# Tumor necrosis factor receptor superfamily member 10B (TNFRSF10B), Homo sapiens (entries 1 to 193 of 386)

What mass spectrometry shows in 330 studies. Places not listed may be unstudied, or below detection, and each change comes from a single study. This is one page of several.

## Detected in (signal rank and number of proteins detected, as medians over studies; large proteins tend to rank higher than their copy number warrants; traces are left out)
  cholangiocytes	no. 1200 of 7500 (1 study)
  IMR-90 cells	no. 1600 of 7500 (1 study)
  Flp-In 293 cells	no. 1700 of 7700 (1 study)
  MelJuSo cells	no. 1800 of 6700 (1 study)
  cancer-associated fibroblasts	no. 1700 of 6400 (1 study)
  melanoma cells	no. 1900 of 7400 (1 study)
  prostate tumor orthograft (Homo sapiens with Mus musculus)	no. 1300 of 3000 (1 study)
  iPSC-derived myoblasts	no. 1800 of 5700 (1 study)
  endothelial cells	no. 1600 of 4300 (1 study)
  endothelial colony forming cells	no. 2300 of 8300 (1 study)
  granulosa cells	no. 1900 of 5700 (1 study)
  Ewing sarcoma cells	no. 2200 of 7300 (1 study)
  neural stem cells	no. 2400 of 8400 (2 studies, 2100 to 2700)
  EA.hy926 cells	no. 2300 of 7900 (2 studies, 1500 to 3200)
  neural progenitor cells	no. 2300 of 7500 (2 studies, 1100 to 3500)
  lentoid bodies	no. 2500 of 8700 (1 study)
  blood outgrowth endothelial cells	no. 2500 of 8300 (1 study)
  A549-ACE2 cells (Homo sapiens with Severe acute respiratory syndrome-related coronavirus)	no. 2100 of 5700 (1 study)
  iPSC-derived astrocytes	no. 2400 of 6900 (2 studies, 2300 to 2400)
  hCMEC/D3 cells	no. 1700 of 3200 (1 study)
  aortic endothelial cells	no. 2800 of 8600 (1 study)
  LPS141 cells	no. 2500 of 6600 (1 study)
  A549-ACE2 cells	no. 2300 of 5700 (1 study)
  iPSC-derived cardiomyocytes	no. 3300 of 11000 (1 study)
  colorectal cancer organoids	no. 2500 of 6400 (1 study)
  lung endothelial cells	no. 2900 of 8500 (1 study)
  enteroids	no. 2500 of 6300 (1 study)
  A-498 cells	no. 1800 of 3300 (1 study)
  DU145 cells	no. 2500 of 6200 (2 studies, 2300 to 2800)
  liver endothelial cells	no. 3000 of 8400 (1 study)
  293T cells	no. 1900 of 3200 (1 study)
  glioblastoma cells	no. 2800 of 6700 (2 studies, 2100 to 3500)
  H4 cells	no. 2400 of 5100 (1 study)
  cardiac endothelial cells	no. 3100 of 8400 (1 study)
  brain endothelial cells	no. 3100 of 8500 (1 study)
  kidney endothelial cells	no. 3200 of 8500 (1 study)
  iPSC-derived dopaminergic neurons	no. 3200 of 8800 (1 study)
  A673 cells	no. 2700 of 6300 (1 study)
  HT-1080 cells	no. 3200 of 8500 (2 studies, 3100 to 3300)
  MDA-MB-231 cells	no. 2800 of 6400 (13 studies, middle half 2300 to 3900)
  RD cells (Homo sapiens with Enterovirus A71)	no. 1800 of 2600 (1 study)
  PSN1 cells	no. 3300 of 8900 (1 study)
  A549-ACE2 cells (Homo sapiens with Severe acute respiratory syndrome coronavirus 2)	no. 2700 of 5700 (1 study)
  coronary artery endothelial cells	no. 2200 of 3900 (2 studies, 1900 to 2600)
  renal proximal tubular epithelial cells (Homo sapiens with BK polyomavirus)	no. 2900 of 6400 (1 study)
  jejunal enteroids	no. 3000 of 6700 (1 study)
  mesangial cells	no. 3000 of 6800 (1 study)
  cerebral organoids	no. 3100 of 7200 (2 studies, 3000 to 3100)
  H441 cells	no. 3200 of 7700 (2 studies, 3200 to 3300)
  SF188 cells	no. 1900 of 2800 (1 study)
  HUVEC	no. 3200 of 7500 (4 studies, 2900 to 4100)
  renal proximal tubular epithelial cells	no. 3000 of 6400 (1 study)
  OV231 cells	no. 3200 of 7200 (1 study)
  iPSC-derived endothelial cells	no. 3100 of 6700 (1 study)
  soleus muscle	no. 2900 of 5800 (1 study)
  ACHN cells	no. 2200 of 3400 (1 study)
  hepatic stellate cells	no. 3100 of 6400 (1 study)
  placenta barrier model	no. 3200 of 7000 (1 study)
  LS1034 cells	no. 3400 of 7900 (1 study)
  MIA PaCa-2 cells	no. 3200 of 6800 (3 studies, 2600 to 4500)
  BT40 cells	no. 2600 of 4600 (1 study)
  GP2d cells	no. 3200 of 6700 (1 study)
  KM12 cells	no. 3300 of 6700 (1 study)
  HepG2 cells	no. 3300 of 6700 (15 studies, middle half 2600 to 4100)
  intestinal epithelial cell monolayers	no. 2900 of 5500 (1 study)
  22Rv1 cells	no. 2600 of 4400 (2 studies, 1900 to 3400)
  dermal fibroblasts	no. 3100 of 5900 (3 studies, 1800 to 5200)
  myotubes	no. 2800 of 4800 (1 study)
  KM12SM cells	no. 3300 of 6700 (1 study)
  astrocytes	no. 2800 of 4800 (2 studies, 2200 to 3400)
  SNU-C5 cells (Homo sapiens with Escherichia coli)	no. 3900 of 9100 (1 study)
  HEK293 cells	no. 3500 of 7200 (15 studies, middle half 3200 to 3900)
  brain microvascular endothelial cells	no. 2900 of 5100 (4 studies, 2400 to 3200)
  mesenchymal stem cells	no. 3300 of 6300 (1 study)
  HBEC3-KT cells	no. 2800 of 4600 (1 study)
  umbilical vein endothelial cells	no. 3200 of 5900 (3 studies, 2700 to 3500)
  intestinal organoid monolayers (Homo sapiens with microbial community)	no. 3300 of 6300 (1 study)
  PC-3 cells	no. 3600 of 7500 (3 studies, 3400 to 4800)
  OKF6/TERT1 cells	no. 2700 of 4100 (1 study)
  DKFZ-BT40 cells	no. 3200 of 5600 (1 study)
  N/TERT-1 keratinocytes	no. 3500 of 6900 (1 study)
  1321N1 cells	no. 4400 of 11000 (1 study)
  SNU-C5 cells	no. 3800 of 8000 (1 study)
  EGI-1 cells	no. 3300 of 5800 (1 study)
  HCT116 cells	no. 3800 of 7900 (8 studies, middle half 3000 to 4300)
  HAP1 cells	no. 3700 of 7600 (3 studies, 3100 to 5500)
  MRC-5 cells (Homo sapiens with Simian adenovirus Y25 with Severe acute respiratory syndrome coronavirus 2)	no. 3300 of 5900 (1 study)
  SH-SY5Y cells	no. 4100 of 9000 (2 studies, 2500 to 5700)
  cardiac fibroblasts	no. 2700 of 3900 (1 study)
  MRC-5 cells	no. 3300 of 5900 (1 study)
  A375 cells	no. 3800 of 7400 (4 studies, 2300 to 5900)
  induced hepatocytes	no. 3400 of 5900 (1 study)
  HUVEC-CS cells	no. 3400 of 5900 (1 study)
  astrocytes (Homo sapiens with Severe acute respiratory syndrome coronavirus 2)	no. 3300 of 5600 (1 study)
  SU.86.86 cells	no. 3900 of 7900 (1 study)
  astrocytes (Homo sapiens with Human immunodeficiency virus 1 with Severe acute respiratory syndrome coronavirus 2)	no. 3300 of 5600 (1 study)
  ARPE-19 cells	no. 4100 of 8300 (1 study)
  dermal microvascular endothelial cells	no. 3700 of 6700 (2 studies, 3000 to 4400)
  HLE-B3 cells	no. 3100 of 4600 (1 study)
  Hs 578T cells	no. 3500 of 5800 (1 study)
  HCCLM3 cells	no. 3500 of 5800 (1 study)
  MCF10A cells	no. 3900 of 7300 (4 studies, 3200 to 5600)
  A549 cells	no. 3900 of 7300 (13 studies, middle half 3300 to 4400)
  A549 cells (Homo sapiens with Influenza A virus)	no. 4300 of 8800 (2 studies, 4200 to 4400)
  DLD-1 cells	no. 4400 of 9300 (2 studies, 3700 to 5200)
  AMO-1 cells	no. 3300 of 5300 (1 study)
  K562 cells	no. 3600 of 6200 (3 studies, 3300 to 4500)
  JHOC-5 cells	no. 3900 of 6900 (2 studies, 3200 to 4500)
  HEK293T cells	no. 4000 of 7100 (8 studies, middle half 2900 to 4600)
  urothelial cells	no. 4100 of 7500 (1 study)
  WM239A cells	no. 4100 of 7200 (1 study)
  DKFZ-BT66 cells	no. 3600 of 5700 (1 study)
  A549-hACE2 cells (Homo sapiens with Severe acute respiratory syndrome coronavirus 2)	no. 4000 of 6700 (1 study)
  SW480 cells	no. 4300 of 7700 (4 studies, 3200 to 5300)
  cancer cell lines	no. 4100 of 6900 (2 studies, 3100 to 5000)
  iPSC-derived cardiac cells	no. 4000 of 6800 (1 study)
  SIG-M5 cells	no. 3700 of 5800 (1 study)
  urothelial cells (Homo sapiens with BK polyomavirus)	no. 4200 of 7500 (1 study)
  cultured adipocytes	no. 3800 of 6000 (1 study)
  LNCaP cells	no. 4000 of 6400 (4 studies, 3600 to 4300)
  A549-hACE2 cells	no. 4100 of 6700 (1 study)
  KM12C cells	no. 4100 of 6800 (1 study)
  HMC3 cells	no. 4500 of 8100 (2 studies, 3500 to 5400)
  Huh7 cells	no. 4200 of 7300 (6 studies, 2500 to 4700)
  prostate cancer cells	no. 4900 of 9600 (1 study)
  foreskin fibroblasts	no. 4300 of 7200 (1 study)
  PEO1 cells	no. 4000 of 6300 (1 study)
  OVCAR-3 cells	no. 4800 of 8700 (2 studies, 4500 to 5000)
  midbrain organoids	no. 4100 of 6300 (1 study)
  TIG-3 cells	no. 4200 of 6700 (1 study)
  KBM-7 cells	no. 4500 of 7500 (1 study)
  iPSC-derived neuronal cells	no. 4600 of 7600 (1 study)
  A549 cells (Homo sapiens with Simian adenovirus Y25 with Severe acute respiratory syndrome coronavirus 2)	no. 4200 of 6400 (1 study)
  SW620 cells	no. 4400 of 6800 (1 study)
  bone marrow mesenchymal stromal cells	no. 4100 of 5800 (1 study)
  patient-derived tumoroids	no. 4300 of 6600 (1 study)
  trophectoderm-like cells	no. 5000 of 8600 (1 study)
  induced pluripotent stem cells	no. 4800 of 7900 (7 studies, 3900 to 6400)
  LM2 cells	no. 4600 of 7400 (1 study)
  valve interstitial cells	no. 4700 of 7600 (1 study)
  fibroblasts	no. 4700 of 7600 (1 study)
  U2OS cells	no. 5200 of 9000 (2 studies, 4500 to 5800)
  liver sinusoidal endothelial cells	no. 4500 of 6800 (1 study)
  MEG-01 cells	no. 4700 of 7300 (2 studies, 4600 to 4700)
  induced neurons	no. 4900 of 8000 (2 studies, 3400 to 6400)
  cultured breast cell line	no. 4600 of 6900 (1 study)
  SK-MEL-147 cells	no. 4900 of 8000 (1 study)
  K029A cells	no. 4400 of 6300 (1 study)
  AML cells	no. 4500 of 6600 (1 study)
  NB1 cells	no. 5100 of 8300 (2 studies, 4600 to 5600)
  U-87 MG cells	no. 4800 of 7400 (3 studies, 1900 to 5000)
  MFM223 and MDA-MB-231 cells	no. 4700 of 6900 (1 study)
  iPSC-derived neurons	no. 4600 of 6600 (1 study)
  kidney tubular epithelial cells	no. 5400 of 9200 (1 study)
  RKO cells	no. 4800 of 7200 (2 studies, 4700 to 4900)
  Jurkat cells	no. 5300 of 8800 (2 studies, 4800 to 5800)
  iPSC-derived astrocytes (Homo sapiens with JC polyomavirus)	no. 5000 of 7600 (1 study)
  RC-K8 cells	no. 5000 of 7800 (1 study)
  LS180 cells	no. 6000 of 11000 (1 study)
  MD55A3 cells	no. 5000 of 7700 (1 study)
  T-REx-293 cells	no. 5500 of 8900 (1 study)
  HT-29 cells	no. 5600 of 9400 (2 studies, 5300 to 5900)
  BLM cells	no. 5100 of 7700 (1 study)
  CD4+ T cells	no. 5200 of 7700 (1 study)
  HEK293 Flp-In cells	no. 5500 of 8400 (1 study)
  NCI-H929 cells	no. 5600 of 8500 (1 study)
  iPSC-derived neural cells	no. 5500 of 8300 (1 study)
  OCI-Ly1 cells	no. 5500 of 7900 (1 study)
  PANC-1 cells	no. 5800 of 8400 (1 study)
  KCNR cells	no. 6000 of 8700 (1 study)
  NCI-H660 cells	no. 6300 of 9500 (1 study)
  SK-MEL-28 cells	no. 6900 of 11000 (1 study)

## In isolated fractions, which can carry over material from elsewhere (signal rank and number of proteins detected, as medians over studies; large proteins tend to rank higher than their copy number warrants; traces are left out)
  fibroblasts, culture medium	no. 46 of 400 (1 study)
  A549 cells, early endosomes (Homo sapiens with Influenza A virus)	no. 240 of 7400 (1 study)
  N/TERT keratinocytes, cell surface	no. 170 of 2800 (1 study)
  MIA PaCa-2 cells, cell surface	no. 120 of 1300 (1 study)
  A549 cells, late endosomes (Homo sapiens with Influenza A virus)	no. 300 of 7200 (1 study)
  HEK293T cells, lysosomes	no. 200 of 2600 (1 study)
  PANC-1 cells, cell surface	no. 180 of 1400 (1 study)
  IMR-5 cells, plasma membrane	no. 330 of 4500 (1 study)
  MDA-MB-231 cells, extracellular vesicles	no. 310 of 1600 (2 studies, 260 to 350)
  myoblasts, membranes	no. 420 of 3000 (1 study)
  pancreatic stellate cells, cell surface	no. 340 of 1800 (1 study)
  NB-EBC1 cells, plasma membrane	no. 570 of 5000 (1 study)
  MIHA cells, extracellular vesicles	no. 360 of 1800 (1 study)
  trophectoderm stem cells, extracellular vesicles	no. 420 of 2300 (1 study)
  pancreatic cancer cell lines, cell surface	no. 580 of 3600 (1 study)
  MRC-5 cells, membranes	no. 520 of 2800 (1 study)
  vascular smooth muscle cells, extracellular vesicles	no. 670 of 3900 (1 study)
  HEK293T cells, extracellular vesicles	no. 640 of 3400 (2 studies, 300 to 990)
  AMO-1 cells, cell surface	no. 700 of 3400 (1 study)
  SK-N-AS cells, plasma membrane	no. 850 of 4400 (1 study)
  IMR-90 cells, insoluble fraction	no. 1200 of 7300 (1 study)